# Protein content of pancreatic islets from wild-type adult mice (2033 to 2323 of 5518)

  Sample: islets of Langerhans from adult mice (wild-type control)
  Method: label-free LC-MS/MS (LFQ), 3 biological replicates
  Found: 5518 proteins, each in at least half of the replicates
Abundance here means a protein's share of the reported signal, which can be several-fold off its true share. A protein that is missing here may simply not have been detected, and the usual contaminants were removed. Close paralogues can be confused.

gene name	protein id	protein name	abundance (ppm)	seen in
Ybx3	Q9JKB3	Y-box-binding protein 3	55	3/3
Timm10	P62073	Mitochondrial import inner membrane translocase subunit Tim10	55	3/3
Pcnp	Q6P8I4	PEST proteolytic signal-containing nuclear protein	54	3/3
Pex14	Q9R0A0	Peroxisomal membrane protein PEX14	54	3/3
Diaph1	O08808	Protein diaphanous homolog 1	54	3/3
Dnajb9	Q9QYI6	DnaJ homolog subfamily B member 9	54	3/3
Eif2b4	Q61749	Translation initiation factor eIF2B subunit delta	54	3/3
Phactr1	Q2M3X8	Phosphatase and actin regulator 1	54	3/3
Bsg	P18572	Basigin	54	3/3
Pigs	Q6PD26	GPI-anchor transamidase component PIGS	54	3/3
Cbx5	Q61686	Chromobox protein homolog 5	54	3/3
Luc7l3	Q5SUF2	Luc7-like protein 3	54	3/3
Ppm1l	Q8BHN0	Protein phosphatase 1L	54	3/3
Srrm1	Q52KI8	Serine/arginine repetitive matrix protein 1	54	3/3
Vps45	P97390	Vacuolar protein sorting-associated protein 45	54	3/3
Sart3	Q9JLI8	Spliceosome associated factor 3, U4/U6 recycling protein	54	3/3
Clip2	Q9Z0H8	CAP-Gly domain-containing linker protein 2	54	3/3
Pah	P16331	Phenylalanine-4-hydroxylase	54	3/3
Commd3	Q63829	COMM domain-containing protein 3	54	3/3
Nherf1	P70441	Na(+)/H(+) exchange regulatory cofactor NHE-RF1	54	3/3
Tbcd	Q8BYA0	Tubulin-specific chaperone D	54	3/3
Mon2	Q80TL7	Protein MON2 homolog	53	3/3
Rbm25	B2RY56	RNA-binding protein 25	53	3/3
Srsf11	Q3UIX4	Serine and arginine-rich splicing factor 11	53	3/3
Rbm8a	Q9CWZ3	RNA-binding protein 8A	53	3/3
Sun1	Q9D666	SUN domain-containing protein 1	53	3/3
Tspan8	Q8R3G9	Tetraspanin-8	53	3/3
Fkbp15	Q6P9Q6	FK506-binding protein 15	53	3/3
Bag2	Q91YN9	BAG family molecular chaperone regulator 2	53	3/3
Nudcd2	Q9CQ48	NudC domain-containing protein 2	53	3/3
Ada	P03958	Adenosine deaminase	53	3/3
Rabac1	Q9Z0S9	Prenylated Rab acceptor protein 1	53	3/3
Lactb2	Q99KR3	Endoribonuclease LACTB2	53	3/3
Farp1	F8VPU2	FERM, ARHGEF and pleckstrin domain-containing protein 1	53	3/3
Tmem65	Q4VAE3	Transmembrane protein 65	53	3/3
Lsm4	Q9QXA5	U6 snRNA-associated Sm-like protein LSm4	53	3/3
E9Q4S2	E9Q4S2		53	3/3
Mocs3	A2BDX3	Adenylyltransferase and sulfurtransferase MOCS3	53	3/3
Mpc2	Q9D023	Mitochondrial pyruvate carrier 2	53	3/3
Rab21	P35282	Ras-related protein Rab-21	53	3/3
Nae1	Q8VBW6	NEDD8-activating enzyme E1 regulatory subunit	53	3/3
Odr4	Q4PJX1	Protein odr-4 homolog	53	3/3
Pfkp	Q9WUA3	ATP-dependent 6-phosphofructokinase, platelet type	53	3/3
Exoc2	Q9D4H1	Exocyst complex component 2	53	3/3
Ube3c	Q80U95	Ubiquitin-protein ligase E3C	53	3/3
Micos13	Q8R404	MICOS complex subunit MIC13	52	3/3
Nup214	Q80U93	Nuclear pore complex protein Nup214	52	3/3
Abcf3	Q8K268	ATP-binding cassette sub-family F member 3	52	3/3
Hnrnph3	D3Z3N4	Heterogeneous nuclear ribonucleoprotein H3	52	3/3
Pex19	Q8VCI5	Peroxisomal biogenesis factor 19	52	3/3
Pspc1	Q8R326	Paraspeckle component 1	52	3/3
Eif6	O55135	Eukaryotic translation initiation factor 6	52	3/3
Armc10	Q9D0L7	Armadillo repeat-containing protein 10	52	3/3
Hook3	Q8BUK6	Protein Hook homolog 3	52	3/3
Thnsl2	Q80W22	Threonine synthase-like 2	52	3/3
Ap1m2	Q9WVP1	AP-1 complex subunit mu-2	52	3/3
Edem3	Q2HXL6	ER degradation-enhancing alpha-mannosidase-like protein 3	52	3/3
Cpox	P36552	Oxygen-dependent coproporphyrinogen-III oxidase, mitochondrial	52	3/3
Ctps1	P70698	CTP synthase 1	52	3/3
Sh3bgrl3	Q91VW3	SH3 domain-binding glutamic acid-rich-like protein 3	52	3/3
Aldh1l1	Q8R0Y6	Cytosolic 10-formyltetrahydrofolate dehydrogenase	52	3/3
Ncam1	P13595	Neural cell adhesion molecule 1	52	3/3
Rap1gds1	E9Q912	Rap1 GTPase-GDP dissociation stimulator 1	52	3/3
Cacna2d1	O08532	Voltage-dependent calcium channel subunit alpha-2/delta-1	52	3/3
Gga2	Q6P5E6	ADP-ribosylation factor-binding protein GGA2	52	3/3
Gng2	P63213	Guanine nucleotide-binding protein G(I)/G(S)/G(O) subunit gamma-2	52	3/3
Ethe1	Q9DCM0	Persulfide dioxygenase ETHE1, mitochondrial	51	3/3
Ythdf3	Q8BYK6	YTH domain-containing family protein 3	51	3/3
Rab3b	Q9CZT8	Ras-related protein Rab-3B	51	3/3
Tsc22d1	P62500	TSC22 domain family protein 1	51	3/3
Rusf1	Q91W34	RUS family member 1	51	3/3
Tacc1	Q6Y685	Transforming acidic coiled-coil-containing protein 1	51	3/3
Cops6	O88545	COP9 signalosome complex subunit 6	51	3/3
Cryl1	Q99KP3	Lambda-crystallin homolog	51	3/3
Ggh	Q9Z0L8	Gamma-glutamyl hydrolase	51	3/3
Tsn	Q62348	Translin	51	3/3
Nt5c2	Q3V1L4	Cytosolic purine 5'-nucleotidase	51	3/3
Prkar2a	P12367	cAMP-dependent protein kinase type II-alpha regulatory subunit	51	3/3
Fmo2	Q8K2I3	Dimethylaniline monooxygenase [N-oxide-forming] 2	51	3/3
Brcc3	P46737	Lys-63-specific deubiquitinase BRCC36	51	3/3
Shpk	Q9D5J6	Sedoheptulokinase	51	3/3
Ipo7	Q9EPL8	Importin-7	51	3/3
Mcam	Q8R2Y2	Cell surface glycoprotein MUC18	51	3/3
Gprasp1	Q5U4C1	G-protein coupled receptor-associated sorting protein 1	50	3/3
Snw1	Q9CSN1	SNW domain-containing protein 1	50	3/3
Lxn	P70202	Latexin	50	3/3
Bnip1	Q6QD59	Vesicle transport protein SEC20	50	3/3
Dnajc13	G3X922	DnaJ heat shock protein family (Hsp40) member C13	50	3/3
Herpud1	Q9JJK5	Homocysteine-responsive endoplasmic reticulum-resident ubiquitin-like domain member 1 protein	50	3/3
Lamb1	P02469	Laminin subunit beta-1	50	3/3
Xrcc5	P27641	X-ray repair cross-complementing protein 5	50	3/3
Pabpn1	Q8CCS6	Polyadenylate-binding protein 2	50	3/3
Zfr	O88532	Zinc finger RNA-binding protein	50	3/3
Lmcd1	Q8VEE1	LIM and cysteine-rich domains protein 1	50	3/3
Maged2	Q9ER67	Melanoma-associated antigen D1	50	3/3
Nell1	Q2VWQ2	Protein kinase C-binding protein NELL1	50	3/3
Naa50	Q6PGB6	N-alpha-acetyltransferase 50	50	3/3
Aip	O08915	AH receptor-interacting protein	50	3/3
Pde12	Q3TIU4	2',5'-phosphodiesterase 12	50	3/3
Stxbp5	Q8K400	Syntaxin-binding protein 5	50	3/3
Prpf6	Q91YR7	Pre-mRNA-processing factor 6	50	3/3
Hnrnph2	P70333	Heterogeneous nuclear ribonucleoprotein H2	50	3/3
Rpe	Q8VEE0	Ribulose-phosphate 3-epimerase	50	3/3
Sra1	Q80VJ2	Steroid receptor RNA activator 1	49	3/3
Tbc1d9b	Q5SVR0	TBC1 domain family member 9B	49	3/3
Nipsnap3b	Q9CQE1	Protein NipSnap homolog 3B	49	3/3
Raver1	Q9CW46	Ribonucleoprotein PTB-binding 1	49	3/3
Saraf	Q8R3Q0	Store-operated calcium entry-associated regulatory factor	49	3/3
Hk1	P17710	Hexokinase-1	49	3/3
Ppt1	O88531	Palmitoyl-protein thioesterase 1	49	3/3
Atg3	Q9CPX6	Ubiquitin-like-conjugating enzyme ATG3	49	3/3
Cask	O70589	Peripheral plasma membrane protein CASK	49	3/3
Cd34	Q64314	Hematopoietic progenitor cell antigen CD34	49	3/3
Slc25a46	Q9CQS4	Mitochondrial outer membrane protein SLC25A46	49	3/3
Urod	P70697	Uroporphyrinogen decarboxylase	49	3/3
Ubxn1	Q922Y1	UBX domain-containing protein 1	49	3/3
Inpp4a	Q9EPW0	Inositol polyphosphate-4-phosphatase type I A	49	3/3
Ace	P09470	Angiotensin-converting enzyme	49	3/3
H2-Ea	P04224	H-2 class II histocompatibility antigen, E-K alpha chain	49	3/3
Swap70	Q6A028	Switch-associated protein 70	49	3/3
Lsm8	Q6ZWM4	U6 snRNA-associated Sm-like protein LSm8	49	3/3
Wdr7	Q920I9	WD repeat-containing protein 7	49	3/3
Ppm1b	P36993	Protein phosphatase 1B	49	3/3
Cfdp1	O88271	Craniofacial development protein 1	49	3/3
Coq9	Q8K1Z0	Ubiquinone biosynthesis protein COQ9, mitochondrial	48	3/3
Safb2	Q80YR5	Scaffold attachment factor B2	48	3/3
Fbxo2	Q80UW2	F-box only protein 2	48	3/3
Mtrex	Q9CZU3	Exosome RNA helicase MTR4	48	3/3
Xrn2	Q9DBR1	5'-3' exoribonuclease 2	48	3/3
Ppp1r9b	Q6R891	Neurabin-2	48	3/3
Slc25a20	Q9Z2Z6	Mitochondrial carnitine/acylcarnitine carrier protein	48	3/3
Eif2b5	Q8CHW4	Translation initiation factor eIF2B subunit epsilon	48	3/3
Lin7c	O88952	Protein lin-7 homolog C	48	3/3
H3c2	P84228	Histone H3.2	48	3/3
Gpc4	P51655	Glypican-4	48	3/3
Fbp1	Q9QXD6	Fructose-1,6-bisphosphatase 1	48	3/3
Zc3hav1	Q3UPF5	Zinc finger CCCH-type antiviral protein 1	48	3/3
Actr10	Q9QZB7	Actin-related protein 10	48	3/3
Nol3	Q9D1X0	Nucleolar protein 3	48	3/3
Lypla1	P97823	Acyl-protein thioesterase 1	48	3/3
Cnpy4	Q8BQ47	Protein canopy homolog 4	48	3/3
Rbp1	Q00915	Retinol-binding protein 1	48	3/3
Mtmr9	Q9Z2D0	Myotubularin-related protein 9	48	3/3
Stmn1	P54227	Stathmin	48	3/3
Cd82	P40237	CD82 antigen	48	3/3
Ppp1r2	Q9DCL8	Protein phosphatase inhibitor 2	48	3/3
Q3TQI7	Q3TQI7	Splicing factor C9orf78 homolog	48	3/3
Spock1	Q62288	Testican-1	48	3/3
Ern1	Q9EQY0	Serine/threonine-protein kinase/endoribonuclease IRE1	48	3/3
Ggcx	Q9QYC7	Vitamin K-dependent gamma-carboxylase	48	3/3
Irgq	Q8VIM9	Immunity-related GTPase family Q protein	47	3/3
Pxn	Q8VI36	Paxillin	47	3/3
Thumpd1	Q99J36	THUMP domain-containing protein 1	47	3/3
Vps26a	P40336	Vacuolar protein sorting-associated protein 26A	47	3/3
Exoc3	Q6KAR6	Exocyst complex component 3	47	3/3
Ube3a	O08759	Ubiquitin-protein ligase E3A	47	3/3
Arglu1	Q3UL36	Arginine and glutamate-rich protein 1	47	3/3
Khdrbs3	Q9R226	KH domain-containing, RNA-binding, signal transduction-associated protein 3	47	3/3
Ipo4	Q8VI75	Importin-4	47	3/3
Ppp3r1	Q63810	Calcineurin subunit B type 1	47	3/3
Fkbp5	Q64378	Peptidyl-prolyl cis-trans isomerase FKBP5	47	3/3
Prkar1b	P12849	cAMP-dependent protein kinase type I-beta regulatory subunit	47	3/3
Ppp1r21	Q3TDD9	Protein phosphatase 1 regulatory subunit 21	47	3/3
Emc1	Q8C7X2	ER membrane protein complex subunit 1	47	3/3
Mtatp8	P03930	ATP synthase F(0) complex subunit 8	47	3/3
Macrod1	Q922B1	ADP-ribose glycohydrolase MACROD1	47	3/3
Lancl2	Q9JJK2	LanC-like protein 2	47	3/3
Nfs1	Q9Z1J3	Cysteine desulfurase	47	3/3
Iap	P03975	IgE-binding protein	47	3/3
Ank2	Q8C8R3	Ankyrin-2	47	3/3
Cd47	Q61735	Leukocyte surface antigen CD47	47	3/3
Psmf1	Q8BHL8	Proteasome inhibitor PI31 subunit	47	3/3
Use1	Q9CQ56	Vesicle transport protein USE1	47	3/3
Sirt5	Q8K2C6	NAD-dependent protein deacylase sirtuin-5, mitochondrial	47	3/3
Atp6v1d	P57746	V-type proton ATPase subunit D	47	3/3
Tcf25	Q8R3L2	Ribosome quality control complex subunit TCF25	47	3/3
Dlgap4	B1AZP2	Disks large-associated protein 4	47	3/3
Birc6	O88738	Dual E2 ubiquitin-conjugating enzyme/E3 ubiquitin-protein ligase BIRC6	47	3/3
Ilvbl	Q8BU33	2-hydroxyacyl-CoA lyase 2	47	3/3
Tsg101	Q61187	Tumor susceptibility gene 101 protein	47	3/3
Babam2	Q8K3W0	BRISC and BRCA1-A complex member 2	46	3/3
Faf1	P54731	FAS-associated factor 1	46	3/3
Commd9	Q8K2Q0	COMM domain-containing protein 9	46	3/3
Arl1	P61211	ADP-ribosylation factor-like protein 1	46	3/3
Cpne3	Q8BT60	Copine-3	46	3/3
Hsdl2	Q2TPA8	Hydroxysteroid dehydrogenase-like protein 2	46	3/3
Adrm1	Q9JKV1	Proteasomal ubiquitin receptor ADRM1	46	3/3
Prrc2a	Q7TSC1	Protein PRRC2A	46	3/3
Rwdd4	Q9CPR1	RWD domain-containing protein 4	46	3/3
Emc8	O70378	ER membrane protein complex subunit 8	46	3/3
Gabarapl2	P60521	Gamma-aminobutyric acid receptor-associated protein-like 2	46	3/3
Ppp5c	Q60676	Serine/threonine-protein phosphatase 5	46	3/3
Ldlr	P35951	Low-density lipoprotein receptor	46	3/3
Cbr3	Q8K354	Carbonyl reductase [NADPH] 3	46	3/3
Rdh14	Q9ERI6	Retinol dehydrogenase 14	46	3/3
Diablo	Q9JIQ3	Diablo IAP-binding mitochondrial protein	46	3/3
Nhlrc3	Q8CCH2	NHL repeat-containing protein 3	46	3/3
Slc25a13	Q9QXX4	Electrogenic aspartate/glutamate antiporter SLC25A13, mitochondrial	46	3/3
Csad	Q9DBE0	Cysteine sulfinic acid decarboxylase	46	3/3
Dag1	Q62165	Dystroglycan 1	46	3/3
Nhlrc2	Q8BZW8	NHL repeat-containing protein 2	45	3/3
Slc35b2	Q91ZN5	Adenosine 3'-phospho 5'-phosphosulfate transporter 1	45	3/3
Tmf1	B9EKI3	TATA element modulatory factor	45	3/3
Ndel1	Q9ERR1	Nuclear distribution protein nudE-like 1	45	3/3
Gnmt	Q9QXF8	Glycine N-methyltransferase	45	3/3
Baz1b	Q9Z277	Tyrosine-protein kinase BAZ1B	45	3/3
Gosr2	O35166	Golgi SNAP receptor complex member 2	45	3/3
Babam1	Q3UI43	BRISC and BRCA1-A complex member 1	45	3/3
Pde4dip	Q80YT7	Myomegalin	45	3/3
Trabd	Q99JY4	TraB domain-containing protein	45	3/3
Stx18	Q8VDS8	Syntaxin-18	45	3/3
Epn1	Q80VP1	Epsin-1	45	3/3
Gltp	Q9JL62	Glycolipid transfer protein	45	3/3
Ubl4a	P21126	Ubiquitin-like protein 4A	45	3/3
Bax	Q07813	Apoptosis regulator BAX	45	3/3
Lamtor1	Q9CQ22	Ragulator complex protein LAMTOR1	45	3/3
Ablim1	Q8K4G5	Actin-binding LIM protein 1	45	3/3
Nit2	Q9JHW2	Omega-amidase NIT2	45	3/3
Prpsap1	Q9D0M1	Phosphoribosyl pyrophosphate synthase-associated protein 1	45	3/3
Peg3	Q3URU2	Paternally-expressed gene 3 protein	45	3/3
Sorbs1	Q62417	Sorbin and SH3 domain-containing protein 1	45	3/3
Chdh	Q8BJ64	Choline dehydrogenase, mitochondrial	45	3/3
Dync1li2	Q6PDL0	Cytoplasmic dynein 1 light intermediate chain 2	44	3/3
Pcbd2	Q9CZL5	Pterin-4-alpha-carbinolamine dehydratase 2	44	3/3
Ndufa3	Q9CQ91	NADH dehydrogenase [ubiquinone] 1 alpha subcomplex subunit 3	44	3/3
Baiap2l1	Q9DBJ3	BAR/IMD domain-containing adapter protein 2-like 1	44	3/3
Rab33b	O35963	Ras-related protein Rab-33B	44	3/3
Kif5c	P28738	Kinesin heavy chain isoform 5C	44	3/3
Gpsm1	Q6IR34	G-protein-signaling modulator 1	44	3/3
Trappc8	E9PY51	Trafficking protein particle complex 8	44	3/3
Fip1l1	Q9D824	Pre-mRNA 3'-end-processing factor FIP1	44	3/3
Clptm1l	Q8BXA5	Lipid scramblase CLPTM1L	44	3/3
Rbm4	Q8C7Q4	RNA-binding protein 4	44	3/3
Lclat1	Q3UN02	Lysocardiolipin acyltransferase 1	44	3/3
Rabep1	O35551	Rab GTPase-binding effector protein 1	44	3/3
Cyfip2	Q5SQX6	Cytoplasmic FMR1-interacting protein 2	44	3/3
Limch1	Q3UH68	LIM and calponin homology domains-containing protein 1	44	3/3
Itgav	P43406	Integrin alpha-V	44	3/3
Ccdc93	Q7TQK5	Coiled-coil domain-containing protein 93	44	3/3
Snx4	Q91YJ2	Sorting nexin-4	44	3/3
Hsd17b8	P50171	(3R)-3-hydroxyacyl-CoA dehydrogenase	44	3/3
Tagln3	Q9R1Q8	Transgelin-3	44	3/3
Isyna1	Q9JHU9	Inositol-3-phosphate synthase 1	44	3/3
Snx9	Q91VH2	Sorting nexin-9	44	3/3
Atp8a1	P70704	Phospholipid-transporting ATPase IA	44	3/3
Exoc7	O35250	Exocyst complex component 7	44	3/3
Snap23	O09044	Synaptosomal-associated protein 23	43	3/3
Ggact	Q923B0	Gamma-glutamylaminecyclotransferase	43	3/3
Synpo	Q8CC35	Synaptopodin	43	3/3
Arhgap17	Q3UIA2	Rho GTPase-activating protein 17	43	3/3
Ctnna2	Q61301	Catenin alpha-2	43	3/3
Usp47	Q8BY87	Ubiquitin carboxyl-terminal hydrolase 47	43	3/3
Ift20	Q61025	Intraflagellar transport protein 20 homolog	43	3/3
H2ax	P27661	Histone H2AX	43	2/3
Vrk1	Q80X41	Serine/threonine-protein kinase VRK1	43	3/3
Hacd3	Q8K2C9	Very-long-chain (3R)-3-hydroxyacyl-CoA dehydratase 3	43	3/3
Edem2	Q8BJT9	ER degradation-enhancing alpha-mannosidase-like protein 2	43	3/3
Pik3r4	Q8VD65	Phosphoinositide 3-kinase regulatory subunit 4	43	3/3
Scrn3	Q3TMH2	Secernin-3	43	3/3
Wdr37	Q8CBE3	WD repeat-containing protein 37	43	3/3
Usp39	Q3TIX9	Ubiquitin carboxyl-terminal hydrolase 39	43	3/3
Thyn1	Q91YJ3	Thymocyte nuclear protein 1	43	3/3
Aarsd1	Q3THG9	Alanyl-tRNA editing protein Aarsd1	43	3/3
Galnt1	O08912	Polypeptide N-acetylgalactosaminyltransferase 1	43	3/3
Rala	P63321	Ras-related protein Ral-A	43	3/3
Zdhhc13	Q9CWU2	Palmitoyltransferase ZDHHC13	43	3/3
Bdh1	Q80XN0	D-beta-hydroxybutyrate dehydrogenase, mitochondrial	43	3/3
Ears2	Q9CXJ1	Nondiscriminating glutamyl-tRNA synthetase EARS2, mitochondrial	43	3/3
Akap8	Q9DBR0	A-kinase anchor protein 8	43	3/3
Cul4b	A2A432	Cullin-4B	43	3/3
Lgalsl	Q8VED9	Galectin-related protein	43	3/3
Nqo2	Q9JI75	Ribosyldihydronicotinamide dehydrogenase [quinone]	43	3/3
Dync1i1	O88485	Cytoplasmic dynein 1 intermediate chain 1	42	3/3
Dhx30	Q99PU8	ATP-dependent RNA helicase DHX30	42	3/3
Rer1	Q9CQU3	Protein RER1	42	3/3
Bcas2	Q9D287	Pre-mRNA-splicing factor SPF27	42	3/3
Arih1	Q9Z1K5	E3 ubiquitin-protein ligase ARIH1	42	3/3
Isca2	Q9DCB8	Iron-sulfur cluster assembly 2 homolog, mitochondrial	42	3/3
Mtor	Q9JLN9	Serine/threonine-protein kinase mTOR	42	3/3
Abhd10	Q6PE15	Palmitoyl-protein thioesterase ABHD10, mitochondrial	42	3/3
Smap1	Q91VZ6	Stromal membrane-associated protein 1	42	3/3
Klc4	Q9DBS5	Kinesin light chain 4	42	3/3
P01915	P01915	H-2 class II histocompatibility antigen, E-D beta chain	42	3/3
Ppox	P51175	Protoporphyrinogen oxidase	42	3/3
Ppp2r5e	Q61151	Serine/threonine-protein phosphatase 2A 56 kDa regulatory subunit epsilon isoform	42	3/3
Hmbs	P22907	Porphobilinogen deaminase	42	3/3
Ccdc124	Q9D8X2	Coiled-coil domain-containing protein 124	42	3/3
Lnpep	Q8C129	Leucyl-cystinyl aminopeptidase	42	3/3
Nckap1	P28660	Nck-associated protein 1	42	3/3
Ano10	Q8BH79	Anoctamin-10	42	3/3
Rae1	Q8C570	mRNA export factor	42	3/3